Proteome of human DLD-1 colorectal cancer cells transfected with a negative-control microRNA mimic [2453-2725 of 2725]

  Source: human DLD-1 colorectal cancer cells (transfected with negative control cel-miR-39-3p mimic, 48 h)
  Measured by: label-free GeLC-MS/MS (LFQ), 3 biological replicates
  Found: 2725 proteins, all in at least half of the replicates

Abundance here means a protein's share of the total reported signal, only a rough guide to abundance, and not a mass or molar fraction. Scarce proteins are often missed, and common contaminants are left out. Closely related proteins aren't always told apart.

| Symbol | Abundance (ppm) |
| --- | --- |
| RPRD2 | 12 |
| TRIM33 | 12 |
| CCNK | 11 |
| NCDN | 11 |
| HDHD2 | 11 |
| MRPL41 | 11 |
| BCL2L13 | 11 |
| SVIL | 11 |
| SH3KBP1 | 11 |
| NEBL | 11 |
| NFKB2 | 11 |
| ENOPH1 | 11 |
| ATG16L1 | 11 |
| PAPOLA/PAPOLB | 11 |
| RNF2 | 11 |
| STK26 | 11 |
| DPM3 | 11 |
| ACSF3 | 11 |
| SRBD1 | 11 |
| TIMM29 | 11 |
| YY1/ZFP42 | 11 |
| NCSTN | 11 |
| ERBIN/LRRC7 | 11 |
| BRAT1 | 11 |
| MRPS28 | 11 |
| BID | 11 |
| UGT8 | 11 |
| IRF3 | 11 |
| HAGH | 11 |
| SMAD3/SMAD2/SMAD9 | 11 |
| CTDP1 | 11 |
| AATF | 11 |
| MRPL47 | 11 |
| MRPS17 | 11 |
| OTUD4 | 11 |
| DARS2 | 11 |
| UBE2A | 11 |
| EEFSEC | 10 |
| PPP4R1 | 10 |
| TMUB1 | 10 |
| REPIN1 | 10 |
| RPS6KA4 | 10 |
| ATOX1 | 10 |
| BUB1B | 10 |
| CDC16 | 10 |
| NDUFS6 | 10 |
| TOP2B | 10 |
| ATG5 | 10 |
| UBXN7 | 10 |
| TRIOBP | 10 |
| LPCAT2 | 10 |
| ALG1 | 10 |
| SPTY2D1 | 10 |
| INTS3 | 10 |
| NT5C2 | 10 |
| CUL5 | 10 |
| MRPL48 | 10 |
| NDUFB9 | 10 |
| MGME1 | 9.9 |
| EIF2D | 9.9 |
| RBM42 | 9.9 |
| SH2D4A | 9.9 |
| SCYL2 | 9.9 |
| IRF2BP1 | 9.9 |
| FAM114A2 | 9.8 |
| SCAMP1 | 9.8 |
| SAP18 | 9.8 |
| NDUFV3 | 9.7 |
| CDK12 | 9.7 |
| RELCH | 9.6 |
| UBR7 | 9.6 |
| SPTLC2 | 9.6 |
| CAVIN1 | 9.6 |
| URB1 | 9.6 |
| OSBPL3 | 9.5 |
| THUMPD3 | 9.5 |
| ZNF598 | 9.5 |
| PARD3 | 9.5 |
| RRP7A/RRP7BP | 9.4 |
| VRK2 | 9.4 |
| CPD | 9.4 |
| TMBIM6 | 9.4 |
| ORC3 | 9.3 |
| UPP1 | 9.3 |
| THOC3 | 9.3 |
| TIMM9 | 9.3 |
| MAP2K3 | 9.2 |
| ERGIC1 | 9.2 |
| NOM1 | 9.2 |
| CKAP2 | 9.1 |
| GINS1 | 9.1 |
| MRTFB | 9.1 |
| ARF5 | 9.1 |
| VPS18 | 9.1 |
| GSDMD | 9.1 |
| TMEM106B | 9 |
| MARS2 | 9 |
| NTPCR | 9 |
| UPF2 | 9 |
| IRGQ | 8.9 |
| GTPBP10 | 8.9 |
| PCF11 | 8.8 |
| MT-ATP8 | 8.8 |
| LSM2 | 8.8 |
| EED | 8.8 |
| MAK16 | 8.7 |
| BTAF1 | 8.7 |
| QRICH1 | 8.7 |
| CNPY3 | 8.7 |
| HINT2 | 8.7 |
| AACS | 8.7 |
| PODXL | 8.7 |
| CIZ1 | 8.6 |
| GTF2E2 | 8.6 |
| NDUFS5 | 8.6 |
| LAS1L | 8.6 |
| MPG | 8.6 |
| ASMTL | 8.6 |
| NDUFB8 | 8.5 |
| ASL | 8.5 |
| OTUD6B | 8.5 |
| AP1S1 | 8.5 |
| ABLIM1 | 8.4 |
| CAP2 | 8.4 |
| GNE | 8.4 |
| ADD3 | 8.4 |
| PRAF2 | 8.3 |
| CISD1 | 8.3 |
| ZNF787 | 8.2 |
| NECAP2 | 8.2 |
| ATRX | 8.2 |
| TUBGCP2 | 8.1 |
| POLR1E | 8.1 |
| TRIP10 | 8.1 |
| INPPL1 | 8.1 |
| SERPINB8 | 8 |
| ARHGAP5 | 8 |
| SETD3 | 7.9 |
| MVK | 7.9 |
| GPC1 | 7.9 |
| BAZ2A | 7.8 |
| SIPA1L1 | 7.8 |
| OCIAD2 | 7.8 |
| FLYWCH2/FLYWCH1 | 7.8 |
| PDIA5 | 7.8 |
| GOLM2 | 7.7 |
| CST3 | 7.7 |
| SELENOI | 7.6 |
| PGGT1B | 7.6 |
| PRPSAP1 | 7.6 |
| MAP7 | 7.6 |
| DIDO1 | 7.6 |
| ICAM1 | 7.6 |
| VPS53 | 7.5 |
| PFDN4 | 7.5 |
| IPO8 | 7.4 |
| UTP11 | 7.4 |
| SCO2 | 7.4 |
| RANBP9 | 7.4 |
| CLCC1 | 7.4 |
| GOLM1 | 7.3 |
| ERCC3 | 7.3 |
| VAMP7 | 7.3 |
| RABEP2 | 7.3 |
| STX5 | 7.3 |
| GLMN | 7.2 |
| OSBPL11 | 7.2 |
| RNASEH2C | 7.1 |
| HPCAL1/HPCA/NCALD | 7.1 |
| ARHGAP35 | 7.1 |
| WLS | 7.1 |
| PLBD2 | 7.1 |
| PTPN2 | 7.1 |
| PIN4 | 7 |
| NUDT1 | 7 |
| PIP4K2A | 7 |
| REPS1/REPS2 | 6.9 |
| SDC4 | 6.8 |
| PPWD1 | 6.8 |
| CDK5 | 6.8 |
| NUDT16L1 | 6.8 |
| DBR1 | 6.8 |
| TCEAL4/TCEAL2 | 6.7 |
| CNOT10 | 6.7 |
| ITGB5 | 6.7 |
| ALKBH5 | 6.7 |
| SAP30BP | 6.6 |
| ARHGAP8 | 6.6 |
| PRTFDC1 | 6.5 |
| TCAF1 | 6.5 |
| GXYLT1 | 6.5 |
| INTS14 | 6.4 |
| TGFBI | 6.4 |
| CARMIL1 | 6.3 |
| AKT1 | 6.3 |
| UPF3B | 6.3 |
| CWC22 | 6.3 |
| MORF4L2 | 6.2 |
| AGO2/AGO3 | 6.2 |
| PKN2 | 6.2 |
| MORF4L1 | 6.2 |
| PI4K2A | 6.2 |
| PRORP | 6.2 |
| ZC3HAV1L | 6.1 |
| BDH1 | 6.1 |
| MAP3K20 | 6.1 |
| STK38 | 6.1 |
| RLIG1 | 6 |
| PANK4 | 6 |
| CYP2S1 | 5.9 |
| SMG8 | 5.9 |
| CEP55 | 5.9 |
| DLGAP4 | 5.8 |
| RPA3 | 5.8 |
| TARS2 | 5.8 |
| NECAP1 | 5.8 |
| TIMELESS | 5.6 |
| STX18 | 5.6 |
| ZDHHC5 | 5.5 |
| DNAJC10 | 5.5 |
| MOSPD2 | 5.5 |
| KIF3A | 5.4 |
| NAGA | 5.4 |
| NOL8 | 5.4 |
| ZC3H13 | 5.4 |
| ZC3H4 | 5.3 |
| HMGA2 | 5.3 |
| STK3 | 5.2 |
| DNAJB4 | 5.2 |
| HMGCL | 5.2 |
| SP100/SP140L | 5 |
| TUT1 | 5 |
| CLASP1 | 5 |
| STK10 | 4.9 |
| PPP6R1 | 4.9 |
| CREBBP | 4.9 |
| VIRMA | 4.8 |
| ACOT11 | 4.7 |
| KIAA1217 | 4.7 |
| SH3PXD2B | 4.6 |
| PLPP2 | 4.5 |
| UAP1L1 | 4.5 |
| MALSU1 | 4.5 |
| RBMXL1 | 4.5 |
| MICALL1 | 4.3 |
| CLIP2 | 4.2 |
| HLA-B | 4.2 |
| RAB4A/RAB4B | 4.1 |
| CNOT11 | 4.1 |
| LAMB3 | 4 |
| CTSC | 3.9 |
| CEP170/CEP170P1 | 3.9 |
| NDUFB5 | 3.9 |
| ABHD6 | 3.9 |
| OXR1 | 3.9 |
| KIF20B | 3.8 |
| NFATC2IP | 3.7 |
| KLHDC4 | 3.7 |
| SCD5 | 3.6 |
| CLASP2 | 3.5 |
| MEAK7 | 3.5 |
| CWC25 | 3.4 |
| HAUS6 | 3.4 |
| PIK3C2A | 3.3 |
| HMMR | 3.3 |
| TRAF2 | 2.8 |
| NSD3 | 2.8 |
| EXOC8 | 2.8 |
| ARMC8 | 2.7 |
| SPECC1 | 2.7 |
| PIK3C3 | 2.3 |
| TMEM59 | 1.6 |
| SLC7A8 | 0.86 |